## Saccharomyces cerevisiae SEC24 Protein transport protein SEC24

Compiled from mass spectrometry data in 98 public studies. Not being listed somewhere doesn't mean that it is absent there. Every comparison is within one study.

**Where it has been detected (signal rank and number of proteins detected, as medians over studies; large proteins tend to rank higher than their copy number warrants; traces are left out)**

- meiotic cells — rank 390 of 2600 (1 study)
- cultured cells — rank 490 of 3000 (84 studies, middle half 410 to 680)
- colonies — rank 850 of 2500 (1 study)

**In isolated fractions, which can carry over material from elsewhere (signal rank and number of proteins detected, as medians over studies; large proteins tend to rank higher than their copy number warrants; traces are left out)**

- cultured cells, crude membranes — rank 120 of 3500 (1 study)
- cultured cells, 24,000 g pellet — rank 180 of 3400 (1 study)
- cultured cells, 78,000 g pellet — rank 230 of 2800 (1 study)
- cultured cells, 12,000 g pellet — rank 280 of 3600 (1 study)
- cultured cells, vacuoles — rank 240 of 1200 (3 studies, 200 to 450)
- cultured cells, nucleus — rank 440 of 3400 (1 study)
- cultured cells, insoluble fraction — rank 450 of 3000 (2 studies, 390 to 510)
- cultured cells, 1,000 g pellet — rank 590 of 3900 (1 study)
- cultured cells, mitochondria — rank 580 of 3500 (2 studies, 410 to 740)
- cultured cells, soluble fraction — rank 520 of 2700 (3 studies, 340 to 540)
- cultured cells, 3,000 g pellet — rank 660 of 3900 (1 study)
- cultured cells, carbonate-washed membranes — rank 580 of 2900 (1 study)
- cultured cells, 6,000 g pellet — rank 700 of 4000 (1 study)
- cultured cells, chromatin — rank 820 of 4300 (2 studies, 560 to 1100)
- cultured cells, vacuolar membrane — rank 760 of 2600 (1 study)

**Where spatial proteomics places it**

- Golgi apparatus — yeast cells

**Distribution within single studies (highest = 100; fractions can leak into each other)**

- fractions of cultured cells: crude membranes 100, whole 35, carbonate-washed membranes 33, ER membranes, Rtn1 immunoisolation 33
- fractions of cultured cells: 24,000 g pellet 100, 78,000 g pellet 72, 12,000 g pellet 60, 1,000 g pellet 34, down to cytosol 7

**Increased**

- wild-type Saccharomyces cerevisiae cells grown in SCD medium | tunicamycin (4 h) vs untreated | 1.6× (n=4)
- Saccharomyces cerevisiae cells | 37 °C for 60 min vs 25 °C, Hsf1-depleted Msn2/4-deleted cells | 1.6× (n=3)
- Saccharomyces cerevisiae cells | Hsf1 depletion with Msn2/Msn4 deletion vs wild type, at 37 °C for 60 min | 1.6× (n=3)
- mitochondria isolated from Saccharomyces cerevisiae YPH499 cells | Sam37 S194E,S199E,T201E phosphomimetic mutant vs wild type, both at 37 °C | 1.6× (n=4)

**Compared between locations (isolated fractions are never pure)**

- high-speed sedimentation fractions of cross-linked lysate of Saccharomyces cerevisiae cells expressing Myc-tagged Tpk3 | pellet vs supernatant fraction, unstressed | 2× lower (n=3)
- Saccharomyces cerevisiae cells expressing Elo3 bait grown in SCD complete medium | Elo3-isolated ER membranes vs whole cell lysate | 1.5× lower (n=3)
- Saccharomyces cerevisiae cells expressing Rtn1 bait grown in SCD complete medium | Rtn1-isolated ER membranes vs whole cell lysate | 1.5× lower (n=3)

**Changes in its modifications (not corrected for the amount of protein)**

- S693 phosphorylation (P40482): Saccharomyces cerevisiae cells grown in SD medium | 8 days of starvation vs exponential growth, both untreated | quantified only in day 8 untreated (n=3)